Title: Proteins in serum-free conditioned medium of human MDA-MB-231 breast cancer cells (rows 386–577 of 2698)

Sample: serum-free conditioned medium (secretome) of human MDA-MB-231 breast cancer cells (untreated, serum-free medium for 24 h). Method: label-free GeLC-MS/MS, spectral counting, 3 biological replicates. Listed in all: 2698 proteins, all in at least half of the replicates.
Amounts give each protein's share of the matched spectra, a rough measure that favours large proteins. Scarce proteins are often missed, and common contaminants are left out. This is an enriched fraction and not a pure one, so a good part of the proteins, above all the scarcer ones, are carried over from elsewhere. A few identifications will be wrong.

symbol,protein name,amount (%),found in,known location
PSMD1,26S proteasome non-ATPase regulatory subunit 1,0.062,3/3,
ERAP1,Endoplasmic reticulum aminopeptidase 1,0.061,3/3,endoplasmic reticulum
NIBAN2,Protein Niban 2,0.061,3/3,cytoplasm and cytosol
RCC2,Protein RCC2,0.061,3/3,nucleus and nucleolus
PRKCSH,Glucosidase 2 subunit beta,0.06,3/3,endoplasmic reticulum
ALDOC,Fructose-bisphosphate aldolase C,0.06,3/3,
THOP1,Thimet oligopeptidase,0.06,3/3,cytoplasm
ASAH1,Acid ceramidase,0.06,3/3,lysosome and secreted
KARS1,Lysine--tRNA ligase,0.06,3/3,cytoplasm and cytosol
PTPN11,Tyrosine-protein phosphatase non-receptor type 11,0.06,3/3,cytoplasm and nucleus
KHSRP,Far upstream element-binding protein 2,0.06,3/3,nucleus and cytoplasm
PSMA5,Proteasome subunit alpha type-5,0.06,3/3,cytoplasm and nucleus
NRDC,Nardilysin,0.059,3/3,mitochondrion and cell projection
SSB,Lupus La protein,0.059,3/3,nucleus
B2M,Beta-2-microglobulin,0.059,3/3,secreted and cell surface
H2AC14/H2AC12/H2AC18/…,Histone H2A type 1-J,0.059,3/3,nucleus and chromosome
PSMD3,26S proteasome non-ATPase regulatory subunit 3,0.059,3/3,
EHD1,EH domain-containing protein 1,0.059,3/3,recycling endosome membrane and early endosome membrane
PCNA,Proliferating cell nuclear antigen,0.059,3/3,nucleus
LCP1,Plastin-2,0.059,3/3,cytoplasm and cytoskeleton
LGALS1,Galectin-1,0.058,2/3,secreted and extracellular space
USP5,Ubiquitin carboxyl-terminal hydrolase 5,0.058,3/3,cytoplasm and stress granule
LMNB1,Lamin-B1,0.058,3/3,nucleus
EFTUD2,116 kDa U5 small nuclear ribonucleoprotein component,0.058,3/3,nucleus
SEC24C,Protein transport protein Sec24C,0.058,3/3,cytoplasmic vesicle and copii-coated vesicle membrane
ACO2,"Aconitate hydratase, mitochondrial",0.058,3/3,mitochondrion
GSTP1,Glutathione S-transferase P,0.058,3/3,cytoplasm and mitochondrion
CTSF,Cathepsin F,0.058,3/3,lysosome
AP2A1,AP-2 complex subunit alpha-1,0.057,3/3,cell membrane and membrane
CD55,Complement decay-accelerating factor,0.057,3/3,cell membrane and secreted
MAP4,Microtubule-associated protein 4,0.057,3/3,cytoplasm and cytoskeleton
SOD3,Extracellular superoxide dismutase [Cu-Zn],0.057,3/3,secreted and extracellular space
TNC,Tenascin,0.057,3/3,secreted and extracellular space
GLG1,Golgi apparatus protein 1,0.057,3/3,Golgi and cytoplasm
CPE,Carboxypeptidase E,0.057,3/3,cytoplasmic vesicle and secretory vesicle
ITGA2,Integrin alpha-2,0.057,3/3,membrane
EEF1D,Elongation factor 1-delta,0.057,3/3,nucleus
PRDX2,Peroxiredoxin-2,0.056,3/3,cytoplasm
NEU1,Sialidase-1,0.056,3/3,lysosome and cell membrane
COPG1,Coatomer subunit gamma-1,0.056,3/3,cytoplasm and Golgi
LFNG,"Beta-1,3-N-acetylglucosaminyltransferase lunatic fringe",0.056,3/3,Golgi
UPF1,Regulator of nonsense transcripts 1,0.056,3/3,cytoplasm and p-body
EIF2S3/EIF2S3B,Eukaryotic translation initiation factor 2 subunit 3,0.055,3/3,cytoplasm and cytosol
MARS1,"Methionine--tRNA ligase, cytoplasmic",0.055,3/3,cytoplasm and cytosol
VPS35,Vacuolar protein sorting-associated protein 35,0.055,3/3,cytoplasm and membrane
RPLP0/RPLP0P6,Large ribosomal subunit protein uL10,0.055,3/3,nucleus and cytoplasm
MTHFD1,"C-1-tetrahydrofolate synthase, cytoplasmic",0.055,3/3,cytoplasm
GLO1,Lactoylglutathione lyase,0.055,3/3,
ACTA1/ACTC1/ACTG2/…,"Actin, alpha skeletal muscle",0.054,3/3,cytoplasm and cytoskeleton
GART,Trifunctional purine biosynthetic protein adenosine-3,0.054,3/3,
HNRNPR,Heterogeneous nuclear ribonucleoprotein R,0.054,3/3,nucleus and microsome
SOD2,"Superoxide dismutase [Mn], mitochondrial",0.054,2/3,mitochondrion
GNPDA1,Glucosamine-6-phosphate deaminase 1,0.054,3/3,cytoplasm
EIF2S1,Eukaryotic translation initiation factor 2 subunit 1,0.054,3/3,cytoplasm and stress granule
PRKDC,DNA-dependent protein kinase catalytic subunit,0.054,3/3,nucleus and nucleolus
CCT6A,T-complex protein 1 subunit zeta,0.054,3/3,cytoplasm
IARS2,"Isoleucine--tRNA ligase, mitochondrial",0.053,3/3,mitochondrion
PGLS,6-phosphogluconolactonase,0.053,3/3,cytoplasm
METAP2,Methionine aminopeptidase 2,0.053,3/3,cytoplasm
FDPS,Farnesyl pyrophosphate synthase,0.053,3/3,cytoplasm
ADSS2,Adenylosuccinate synthetase isozyme 2,0.053,3/3,cytoplasm and mitochondrion
ACAT2,"Acetyl-CoA acetyltransferase, cytosolic",0.053,3/3,cytoplasm and cytosol
PRPF19,Pre-mRNA-processing factor 19,0.053,3/3,nucleus and nucleoplasm
FH,"Fumarate hydratase, mitochondrial",0.053,3/3,mitochondrion and cytoplasm
PSMC2,26S proteasome regulatory subunit 7,0.052,3/3,cytoplasm
RUVBL2,RuvB-like 2,0.052,3/3,nucleus and nucleoplasm
SFN,14-3-3 protein sigma,0.052,3/3,cytoplasm and nucleus
ARCN1,Coatomer subunit delta,0.051,3/3,cytoplasm and Golgi
CCDC80,Coiled-coil domain-containing protein 80,0.051,3/3,secreted and extracellular space
PSMB1,Proteasome subunit beta type-1,0.051,3/3,cytoplasm and nucleus
RNASET2,Ribonuclease T2,0.051,3/3,secreted and lysosome
LAP3,Cytosol aminopeptidase,0.051,3/3,cytoplasm
IGFBP6,Insulin-like growth factor-binding protein 6,0.051,3/3,secreted
GALC,Galactocerebrosidase,0.051,3/3,lysosome
KPNA2,Importin subunit alpha-1,0.051,3/3,cytoplasm and nucleus
PSMA4,Proteasome subunit alpha type-4,0.051,3/3,cytoplasm and nucleus
PPT1,Palmitoyl-protein thioesterase 1,0.051,3/3,lysosome and secreted
CD44,CD44 antigen,0.051,3/3,cell membrane and cell projection
APEH,Acylamino-acid-releasing enzyme,0.05,3/3,cytoplasm
PSMD11,26S proteasome non-ATPase regulatory subunit 11,0.05,3/3,nucleus and cytoplasm
MMP1,Interstitial collagenase,0.05,3/3,secreted and extracellular space
NAP1L1,Nucleosome assembly protein 1-like 1,0.05,3/3,nucleus and melanosome
SPINT1,Kunitz-type protease inhibitor 1,0.05,3/3,secreted and cytoplasm
USO1,General vesicular transport factor p115,0.05,3/3,cytoplasm and cytosol
GDI1,Rab GDP dissociation inhibitor alpha,0.05,3/3,cytoplasm and Golgi
CANT1,Soluble calcium-activated nucleotidase 1,0.05,3/3,endoplasmic reticulum and Golgi
COPB1,Coatomer subunit beta,0.049,3/3,cytoplasm and Golgi
PRPF8,Pre-mRNA-processing-splicing factor 8,0.049,3/3,nucleus
YBX1,Y-box-binding protein 1,0.049,3/3,cytoplasm and nucleus
AHSA1,Activator of 90 kDa heat shock protein ATPase homolog 1,0.049,3/3,cytoplasm and cytosol
LCN2,Neutrophil gelatinase-associated lipocalin,0.049,3/3,secreted and cytoplasmic granule lumen
LASP1,LIM and SH3 domain protein 1,0.049,3/3,cytoplasm and cell cortex
CDH4,Cadherin-4,0.049,3/3,cell membrane
RPS16,Small ribosomal subunit protein uS9,0.049,3/3,cytoplasm and nucleus
CUL1,Cullin-1,0.049,3/3,
CALM3/CALM2/CALM1/…,Calmodulin-3,0.049,2/3,cytoplasm and cytoskeleton
BLMH,Bleomycin hydrolase,0.048,3/3,cytoplasm and cytoplasmic granule
PEPD,Xaa-Pro dipeptidase,0.048,3/3,
DDX1,ATP-dependent RNA helicase DDX1,0.048,3/3,nucleus and cytoplasm
TGFB1,Transforming growth factor beta-1 proprotein,0.048,3/3,secreted and extracellular space
HSPE1,"10 kDa heat shock protein, mitochondrial",0.048,3/3,mitochondrion
PRMT5,Protein arginine N-methyltransferase 5,0.048,3/3,cytoplasm and nucleus
PROS1,Vitamin K-dependent protein S,0.048,3/3,secreted
MELTF,Melanotransferrin,0.048,3/3,cell membrane
CRK,Adapter molecule crk,0.048,3/3,cytoplasm and cell membrane
XPOT,Exportin-T,0.047,3/3,nucleus and cytoplasm
PSMA2,Proteasome subunit alpha type-2,0.047,3/3,cytoplasm and nucleus
DPP7,Dipeptidyl peptidase 2,0.047,3/3,lysosome and cytoplasmic vesicle
SRSF1,Serine/arginine-rich splicing factor 1,0.047,3/3,cytoplasm and nucleus
EIF2A,Eukaryotic translation initiation factor 2A,0.047,3/3,
OTUB1,Ubiquitin thioesterase OTUB1,0.047,3/3,cytoplasm
EIF3I,Eukaryotic translation initiation factor 3 subunit I,0.047,3/3,cytoplasm
MAMDC2,MAM domain-containing protein 2,0.047,3/3,secreted and extracellular space
CCN3,CCN family member 3,0.047,3/3,secreted and cytoplasm
IL6,Interleukin-6,0.046,3/3,secreted
EIF3E,Eukaryotic translation initiation factor 3 subunit E,0.046,3/3,cytoplasm and nucleus
PRDX3,"Thioredoxin-dependent peroxide reductase, mitochondrial",0.046,2/3,mitochondrion and cytoplasm
PDLIM5,PDZ and LIM domain protein 5,0.046,3/3,postsynaptic density and presynapse
PCMT1,Protein-L-isoaspartate(D-aspartate) O-methyltransferase,0.046,3/3,cytoplasm and cytosol
COL5A1,Collagen alpha-1(V) chain,0.046,3/3,secreted and extracellular space
SMC1A,Structural maintenance of chromosomes protein 1A,0.046,3/3,nucleus and chromosome
HNRNPH1,Heterogeneous nuclear ribonucleoprotein H,0.046,3/3,nucleus and nucleoplasm
RO60,RNA-binding protein RO60,0.046,3/3,cytoplasm
UBR4,E3 ubiquitin-protein ligase UBR4,0.046,3/3,cytoplasm and cytoskeleton
SEC23A,Protein transport protein Sec23A,0.046,3/3,cytoplasmic vesicle and copii-coated vesicle membrane
CBR1,Carbonyl reductase [NADPH] 1,0.046,3/3,cytoplasm
KYNU,Kynureninase,0.045,3/3,cytoplasm and cytosol
MYO1C,Unconventional myosin-Ic,0.045,3/3,cytoplasm and nucleus
AARS1,"Alanine--tRNA ligase, cytoplasmic",0.045,3/3,cytoplasm and nucleus
ALDH9A1,4-trimethylaminobutyraldehyde dehydrogenase,0.045,3/3,cytoplasm and cytosol
MANBA,Beta-mannosidase,0.045,3/3,lysosome
DDAH1,"N(G),N(G)-dimethylarginine dimethylaminohydrolase 1",0.045,3/3,
RUVBL1,RuvB-like 1,0.045,3/3,nucleus and nucleoplasm
ANP32A/ANP32D/ANP32CP,Acidic leucine-rich nuclear phosphoprotein 32 family member A,0.045,3/3,nucleus and cytoplasm
PPP2CA,Serine/threonine-protein phosphatase 2A catalytic subunit alpha isoform,0.045,3/3,cytoplasm and nucleus
GDF15,Growth/differentiation factor 15,0.045,3/3,secreted
TMEM132A,Transmembrane protein 132A,0.045,3/3,Golgi and endoplasmic reticulum
PSMD5,26S proteasome non-ATPase regulatory subunit 5,0.045,3/3,
CAPN1,Calpain-1 catalytic subunit,0.045,3/3,cytoplasm and cell membrane
TGM2,Protein-glutamine gamma-glutamyltransferase 2,0.045,3/3,cytoplasm and cytosol
PCBP1,Poly(rC)-binding protein 1,0.044,3/3,nucleus and cytoplasm
ITGA6,Integrin alpha-6,0.044,3/3,cell membrane
DNMT1,DNA (cytosine-5)-methyltransferase 1,0.044,3/3,nucleus
SARS1,"Serine--tRNA ligase, cytoplasmic",0.044,3/3,cytoplasm and nucleus
COTL1,Coactosin-like protein,0.044,2/3,cytoplasm and cytoskeleton
NAA25,"N-alpha-acetyltransferase 25, NatB auxiliary subunit",0.044,3/3,cytoplasm
XPNPEP1,Xaa-Pro aminopeptidase 1,0.044,3/3,cytoplasm and cytosol
PTBP1,Polypyrimidine tract-binding protein 1,0.043,3/3,nucleus
MIF,Macrophage migration inhibitory factor,0.043,3/3,secreted and cytoplasm
PTPRK,Receptor-type tyrosine-protein phosphatase kappa,0.043,3/3,cell junction and adherens junction
RPA1,Replication protein A 70 kDa DNA-binding subunit,0.043,3/3,nucleus and pml body
ANP32B,Acidic leucine-rich nuclear phosphoprotein 32 family member B,0.043,3/3,nucleus and cytoplasm
HNRNPAB,Heterogeneous nuclear ribonucleoprotein A/B,0.043,3/3,nucleus and cytoplasm
HTRA1,Serine protease HTRA1,0.043,3/3,cell membrane and secreted
HARS1,"Histidine--tRNA ligase, cytoplasmic",0.043,3/3,cytoplasm
EPHB2,Ephrin type-B receptor 2,0.043,3/3,cell membrane and cell projection
PLIN3,Perilipin-3,0.043,3/3,lipid droplet and endosome membrane
MATN2,Matrilin-2,0.043,3/3,secreted
YWHAG,14-3-3 protein gamma,0.043,3/3,cytoplasm and cytosol
TXNDC5,Thioredoxin domain-containing protein 5,0.043,3/3,endoplasmic reticulum
ESD,S-formylglutathione hydrolase,0.042,3/3,cytoplasm and cytoplasmic vesicle
TPT1,Translationally-controlled tumor protein,0.042,2/3,cytoplasm
LIPA,Lysosomal acid lipase/cholesteryl ester hydrolase,0.042,3/3,lysosome
FSCN1,Fascin,0.042,3/3,cytoplasm and cytosol
PLAUR,Urokinase plasminogen activator surface receptor,0.042,3/3,cell membrane and cell projection
DDX17,Probable ATP-dependent RNA helicase DDX17,0.042,3/3,nucleus and nucleolus
ERP29,Endoplasmic reticulum resident protein 29,0.042,3/3,endoplasmic reticulum and melanosome
COCH,Cochlin,0.042,3/3,secreted and extracellular space
MAT2A/MAT1A,S-adenosylmethionine synthase isoform type-2,0.042,3/3,
P3H1,Prolyl 3-hydroxylase 1,0.042,3/3,endoplasmic reticulum and secreted
LGALS3,Galectin-3,0.041,3/3,cytoplasm and nucleus
NUDT5,ADP-sugar pyrophosphatase,0.041,3/3,nucleus
ENPP2,Autotaxin,0.041,3/3,secreted
PTPRS,Receptor-type tyrosine-protein phosphatase S,0.041,3/3,cell membrane and cell projection
MAPRE1,Microtubule-associated protein RP/EB family member 1,0.041,3/3,cytoplasm and cytoskeleton
TWF2/TLR9,Twinfilin-2,0.041,3/3,cytoplasm and cytoskeleton
PSMD13,26S proteasome non-ATPase regulatory subunit 13,0.041,3/3,
TMPO,"Lamina-associated polypeptide 2, isoform alpha",0.041,3/3,nucleus and chromosome
GSR,"Glutathione reductase, mitochondrial",0.041,3/3,mitochondrion and cytoplasm
SRM,Spermidine synthase,0.041,3/3,
DSG2,Desmoglein-2,0.041,3/3,cell membrane and cell junction
ITGB4,Integrin beta-4,0.041,3/3,cell membrane and cell junction
HSPB1,Heat shock protein beta-1,0.041,3/3,cytoplasm and nucleus
EIF3M,Eukaryotic translation initiation factor 3 subunit M,0.04,3/3,cytoplasm
PDIA6,Protein disulfide-isomerase A6,0.04,3/3,endoplasmic reticulum and cell membrane
CDC37,Hsp90 co-chaperone Cdc37,0.04,3/3,cytoplasm
TFPI,Tissue factor pathway inhibitor,0.04,3/3,secreted and microsome membrane
RPS3A,Small ribosomal subunit protein eS1,0.04,3/3,cytoplasm and nucleus
ITGA3,Integrin alpha-3,0.04,3/3,cell membrane and cell projection
IL6ST,Interleukin-6 receptor subunit beta,0.04,3/3,cell membrane and secreted
SOD1,Superoxide dismutase [Cu-Zn],0.04,2/3,cytoplasm and nucleus
YWHAH,14-3-3 protein eta,0.04,3/3,